# Homo sapiens GIP (Gastric inhibitory polypeptide) [P09681]

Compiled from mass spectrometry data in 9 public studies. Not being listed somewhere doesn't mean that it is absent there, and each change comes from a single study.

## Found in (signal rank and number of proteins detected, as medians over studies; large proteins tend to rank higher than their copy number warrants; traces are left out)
- K cells [#2 of 23 (1 study)]
- jejunum [#17 of 160 (1 study)]
- intestine [#230 of 2200 (1 study)]
- duodenum [#410 of 1300 (2 studies, 280 to 550)]
- jejunal enterocytes [#900 of 6200 (1 study)]
- jejunal mucosa [#2600 of 6400 (1 study)]

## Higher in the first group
- urine of adult people; CKD stage 5 vs healthy controls: quantified only in CKD stage 5 (n=6)

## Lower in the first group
- high-abundance-protein-depleted serum from adult humans; COVID-19 patients vs healthy controls: 2x (n=7)

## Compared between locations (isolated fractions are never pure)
- FACS-sorted cells from human duodenal organoids with a motilin-Venus reporter; Venus-positive M-cells vs Venus-negative cells: quantified only in Venus negative (n=3)